# SPCC1620.12c, Putative GTPase-activating protein C1620.12c in Schizosaccharomyces pombe [O94419]

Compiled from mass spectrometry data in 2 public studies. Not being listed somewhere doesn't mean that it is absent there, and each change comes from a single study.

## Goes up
* thiamine (4 h, slp1 repression) vs 0 h — fission yeast p41-nmt1:slp1 cells grown in EMM — 1.5× (n=4)
* thiamine (5 h, slp1 repression) vs 0 h — fission yeast p41-nmt1:slp1 cells grown in EMM — 1.7× (n=4)
* thiamine (6 h, slp1 repression) vs 0 h — fission yeast p41-nmt1:slp1 cells grown in EMM — 1.8× (n=4)
* phosphate-free medium for 8 h vs before starvation — Schizosaccharomyces pombe whole-cell lysates — 1.4×
* phosphate-free medium for 12 h vs before starvation — Schizosaccharomyces pombe whole-cell lysates — 1.5×
* phosphate-free medium for 24 h vs before starvation — Schizosaccharomyces pombe whole-cell lysates — 1.4×